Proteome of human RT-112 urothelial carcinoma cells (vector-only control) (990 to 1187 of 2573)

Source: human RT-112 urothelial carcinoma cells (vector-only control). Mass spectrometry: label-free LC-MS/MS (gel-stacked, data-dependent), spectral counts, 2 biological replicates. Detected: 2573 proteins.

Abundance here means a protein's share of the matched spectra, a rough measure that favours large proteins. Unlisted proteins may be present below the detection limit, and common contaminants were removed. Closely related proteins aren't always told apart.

Coactosin-like protein (COTL1): 0.028%; Glutamine synthetase (GLUL): 0.028%; N-acetylneuraminate-9-phosphate synthase (NANS): 0.028%; Nectin-1 (NECTIN1): 0.028%; Mitochondrial intermediate peptidase (MIPEP): 0.028%; AP-3 complex subunit mu-1 (AP3M1): 0.028%; Dual E2 ubiquitin-conjugating enzyme/E3 ubiquitin-protein ligase BIRC6 (BIRC6): 0.028%; Peroxisomal carnitine O-octanoyltransferase (CROT): 0.028%; Small ribosomal subunit protein uS10 (RPS20): 0.028%; ADP-ribosylation factor 4 (ARF4): 0.028%; Translationally-controlled tumor protein (TPT1): 0.028%; Eukaryotic translation initiation factor 1A, Y-chromosomal (EIF1AY): 0.028%; DnaJ homolog subfamily B member 11 (DNAJB11): 0.028%; Large ribosomal subunit protein uL22 (RPL17): 0.028%; Plakophilin-2 (PKP2): 0.028%; CDK5 regulatory subunit-associated protein 3 (CDK5RAP3): 0.028%; Golgi apparatus protein 1 (GLG1): 0.028%; Small ribosomal subunit protein uS19 (RPS15): 0.028%; Large ribosomal subunit protein eL13 (RPL13): 0.028%; Caprin-1 (CAPRIN1): 0.028%; Cytoplasmic dynein 1 intermediate chain 2 (DYNC1I2): 0.028%; FAST kinase domain-containing protein 4 (TBRG4): 0.028%; 6-phosphogluconolactonase (PGLS): 0.028%; GTP:AMP phosphotransferase AK3, mitochondrial (AK3): 0.028%; Proteasome subunit beta type-1 (PSMB1): 0.028%; Fibulin-1 (FBLN1): 0.028%; Activating signal cointegrator 1 complex subunit 2 (ASCC2): 0.028%.
DNA dC->dU-editing enzyme APOBEC-3C (APOBEC3C): 0.028%; Rho GDP-dissociation inhibitor 1 (ARHGDIA): 0.028%; Probable ATP-dependent RNA helicase DDX23 (DDX23): 0.028%; Protein ERGIC-53 (LMAN1): 0.028%; Guanine nucleotide-binding protein G(s) subunit alpha isoforms short (GNAS): 0.028%; Actin-binding protein WASF2 (WASF2): 0.028%; Tricarboxylate transport protein, mitochondrial (SLC25A1): 0.028%; Pyruvate dehydrogenase E1 component subunit beta, mitochondrial (PDHB): 0.028%; Ras-related protein Rab-25 (RAB25): 0.028%; Glutathione S-transferase omega-1 (GSTO1): 0.028%; Lysine-specific histone demethylase 1A (KDM1A): 0.028%; Pirin (PIR): 0.028%; Proteasome subunit beta type-2 (PSMB2): 0.028%; Hydroxymethylglutaryl-CoA synthase, cytoplasmic (HMGCS1): 0.028%; Nucleosome assembly protein 1-like 4 (NAP1L4): 0.028%; Transmembrane protein 33 (TMEM33): 0.028%; Malectin (MLEC): 0.028%; Nucleolar complex protein 4 homolog (NOC4L): 0.028%; Splicing factor 1 (SF1): 0.028%; Persulfide dioxygenase ETHE1, mitochondrial (ETHE1): 0.028%; Lactoylglutathione lyase (GLO1): 0.028%; Signal recognition particle subunit SRP68 (SRP68): 0.028%; Spermine synthase (SMS): 0.028%; Putative RNA-binding protein Luc7-like 2 (LUC7L2): 0.028%; C-Jun-amino-terminal kinase-interacting protein 4 (SPAG9): 0.027%; Double-strand break repair protein MRE11 (MRE11): 0.027%; CCAAT/enhancer-binding protein zeta (CEBPZ): 0.027%.
Eukaryotic peptide chain release factor GTP-binding subunit ERF3A (GSPT1): 0.027%; Importin subunit alpha-5 (KPNA1): 0.027%; U4/U6 small nuclear ribonucleoprotein Prp4 (PRPF4): 0.027%; Serine/arginine-rich splicing factor 6 (SRSF6): 0.027%; Nucleolar RNA helicase 2 (DDX21): 0.027%; Ubiquitin carboxyl-terminal hydrolase 39 (USP39): 0.027%; Transmembrane protein 43 (TMEM43): 0.027%; Eukaryotic translation initiation factor 4B (EIF4B): 0.025%; Ubiquitin carboxyl-terminal hydrolase 47 (USP47): 0.025%; PDZ domain-containing protein GIPC1 (GIPC1): 0.025%; RRP12-like protein (RRP12): 0.025%; Golgin subfamily A member 2 (GOLGA2): 0.025%; 2'-5'-oligoadenylate synthase 1 (OAS1): 0.025%; Endoplasmic reticulum resident protein 44 (ERP44): 0.025%; Alpha-soluble NSF attachment protein (NAPA): 0.025%; Serine--tRNA ligase, cytoplasmic (SARS1): 0.025%; ATP-dependent RNA helicase DDX18 (DDX18): 0.025%; Nucleobindin-1 (NUCB1): 0.025%; Large ribosomal subunit protein P2 (RPLP2): 0.025%; Cullin-1 (CUL1): 0.025%; Flavin reductase (NADPH) (BLVRB): 0.025%; Perilipin-3 (PLIN3): 0.025%; RNA transcription, translation and transport factor protein (RTRAF): 0.025%; Vacuolar protein sorting-associated protein 26A (VPS26A): 0.025%; Rac GTPase-activating protein 1 (RACGAP1): 0.025%; Calumenin (CALU): 0.025%; Mitochondrial import inner membrane translocase subunit TIM50 (TIMM50): 0.025%.
Large ribosomal subunit protein eL38 (RPL38): 0.025%; ADP-sugar pyrophosphatase (NUDT5): 0.025%; Golgi phosphoprotein 3 (GOLPH3): 0.025%; Mitogen-activated protein kinase 14 (MAPK14): 0.025%; Glutamate-rich WD repeat-containing protein 1 (GRWD1): 0.025%; Thiol S-methyltransferase TMT1A (TMT1A): 0.025%; Propionyl-CoA carboxylase beta chain, mitochondrial (PCCB): 0.025%; Very-long-chain (3R)-3-hydroxyacyl-CoA dehydratase 3 (HACD3): 0.025%; Tubulin-specific chaperone E (TBCE): 0.025%; Farnesyl pyrophosphate synthase (FDPS): 0.025%; Probable E3 ubiquitin-protein ligase HERC4 (HERC4): 0.025%; Transmembrane 9 superfamily member 3 (TM9SF3): 0.025%; Cancer-related nucleoside-triphosphatase (NTPCR): 0.025%; Annexin A4 (ANXA4): 0.025%; Cystatin-B (CSTB): 0.025%; Large proline-rich protein BAG6 (BAG6): 0.025%; Cytoplasmic aconitate hydratase (ACO1): 0.025%; Methionine adenosyltransferase 2 subunit beta (MAT2B): 0.025%; Adenylate kinase 4, mitochondrial (AK4): 0.025%; Epidermal growth factor receptor substrate 15-like 1 (EPS15L1): 0.025%; Endoplasmic reticulum mannosyl-oligosaccharide 1,2-alpha-mannosidase (MAN1B1): 0.025%; Ras-related protein Rab-6A (RAB6A): 0.025%; Myristoylated alanine-rich C-kinase substrate (MARCKS): 0.025%; Synaptophysin-like protein 1 (SYPL1): 0.025%; Superkiller complex protein 8 (SKIC8): 0.025%; Nuclear pore complex protein Nup107 (NUP107): 0.025%; BRO1 domain-containing protein BROX (BROX): 0.025%.
Protein FAM91A1 (FAM91A1): 0.025%; Thioredoxin-interacting protein (TXNIP): 0.025%; Cyclin-dependent kinase 1 (CDK1): 0.025%; Sulfide:quinone oxidoreductase, mitochondrial (SQOR): 0.025%; Reticulocalbin-2 (RCN2): 0.025%; Na(+)/H(+) exchange regulatory cofactor NHE-RF1 (NHERF1): 0.025%; ATP synthase F(0) complex subunit g, mitochondrial (ATP5MG): 0.025%; Dual specificity mitogen-activated protein kinase kinase 2 (MAP2K2): 0.025%; Tubulin-folding cofactor B (TBCB): 0.025%; Oxaloacetate tautomerase FAHD1, mitochondrial (FAHD1): 0.025%; Hydroxyacyl-coenzyme A dehydrogenase, mitochondrial (HADH): 0.025%; CTP synthase 1 (CTPS1): 0.025%; Translocon-associated protein subunit delta (SSR4): 0.025%; Unhealthy ribosome biogenesis protein 2 homolog (URB2): 0.025%; Beta-glucuronidase (GUSB): 0.025%; Protein FAM98B (FAM98B): 0.025%; Succinate--CoA ligase [GDP-forming] subunit beta, mitochondrial (SUCLG2): 0.025%; D-dopachrome decarboxylase (DDT): 0.025%; Large ribosomal subunit protein mL65 (MRPS30): 0.025%; Thymidylate kinase (DTYMK): 0.025%; Tyrosine--tRNA ligase, mitochondrial (YARS2): 0.025%; Eukaryotic translation initiation factor 5 (EIF5): 0.025%; Protein PML (PML): 0.025%; THO complex subunit 4 (ALYREF): 0.025%; Large ribosomal subunit protein uL1 (RPL10A): 0.025%; Acidic leucine-rich nuclear phosphoprotein 32 family member A (ANP32A): 0.025%; Vasodilator-stimulated phosphoprotein (VASP): 0.025%.
Mitochondrial ribonuclease P catalytic subunit (PRORP): 0.025%; mRNA export factor RAE1 (RAE1): 0.025%; Oxysterol-binding protein 1 (OSBP): 0.025%; Non-POU domain-containing octamer-binding protein (NONO): 0.025%; Protein FAM83H (FAM83H): 0.025%; TAR DNA-binding protein 43 (TARDBP): 0.025%; Coatomer subunit epsilon (COPE): 0.025%; Protein transport protein Sec31A (SEC31A): 0.025%; Peripheral plasma membrane protein CASK (CASK): 0.025%; ADP-ribosylation factor-like protein 1 (ARL1): 0.025%; Structural maintenance of chromosomes protein 4 (SMC4): 0.025%; Eukaryotic translation initiation factor 6 (EIF6): 0.025%; Serine/arginine-rich splicing factor 2 (SRSF2): 0.025%; Mitotic interactor and substrate of PLK1 (MISP): 0.025%; Guanine nucleotide-binding protein-like 3 (GNL3): 0.025%; Derlin-1 (DERL1): 0.025%; Lumican (LUM): 0.025%; LIM and calponin homology domains-containing protein 1 (LIMCH1): 0.025%; Eukaryotic translation initiation factor 4H (EIF4H): 0.025%; Rho GTPase-activating protein 1 (ARHGAP1): 0.025%; Replication factor C subunit 2 (RFC2): 0.025%; Ribonucleoprotein PTB-binding 1 (RAVER1): 0.025%; Outer mitochondrial transmembrane helix translocase (ATAD1): 0.025%; Heme oxygenase 2 (HMOX2): 0.025%; Ras-related protein Rab-1B (RAB1B): 0.025%; Small ribosomal subunit protein mS29 (DAP3): 0.025%; OCIA domain-containing protein 2 (OCIAD2): 0.025%.
Serine/threonine-protein phosphatase 2A activator (PTPA): 0.025%; Sorbitol dehydrogenase (SORD): 0.025%; ATP-dependent RNA helicase DHX29 (DHX29): 0.025%; Ubiquitin-conjugating enzyme E2 K (UBE2K): 0.025%; PAX3- and PAX7-binding protein 1 (PAXBP1): 0.025%; Plastin-2 (LCP1): 0.025%; Galectin-3 (LGALS3): 0.025%; TP53-binding protein 1 (TP53BP1): 0.025%; Ladinin-1 (LAD1): 0.025%; 60S ribosomal export protein NMD3 (NMD3): 0.022%; L-xylulose reductase (DCXR): 0.022%; Condensin complex subunit 3 (NCAPG): 0.022%; Protein furry homolog-like (FRYL): 0.022%; Origin recognition complex subunit 3 (ORC3): 0.022%; Peptidyl-prolyl cis-trans isomerase FKBP3 (FKBP3): 0.022%; Large ribosomal subunit protein uL11m (MRPL11): 0.022%; DNA-directed RNA polymerases I, II, and III subunit RPABC3 (POLR2H): 0.022%; Serine hydroxymethyltransferase, cytosolic (SHMT1): 0.022%; E3 ubiquitin-protein ligase Itchy homolog (ITCH): 0.022%; Ubiquitin recognition factor in ER-associated degradation protein 1 (UFD1): 0.022%; Tubulin alpha-1C chain (TUBA1C): 0.022%; Eukaryotic translation initiation factor 2D (EIF2D): 0.022%; Histone acetyltransferase type B catalytic subunit (HAT1): 0.022%; ATP-dependent RNA helicase DDX39A (DDX39A): 0.022%; Small ribosomal subunit protein mS31 (MRPS31): 0.022%; DnaJ homolog subfamily C member 3 (DNAJC3): 0.022%; Thimet oligopeptidase (THOP1): 0.022%.
Nuclear pore complex protein Nup214 (NUP214): 0.022%; E3 ubiquitin-protein ligase listerin (LTN1): 0.022%; Inorganic pyrophosphatase 2, mitochondrial (PPA2): 0.022%; DCN1-like protein 1 (DCUN1D1): 0.022%; Protein SET (SET): 0.022%; Bystin (BYSL): 0.022%; Transportin-3 (TNPO3): 0.022%; Inosine triphosphate pyrophosphatase (ITPA): 0.022%; Protein FAM3C (FAM3C): 0.022%.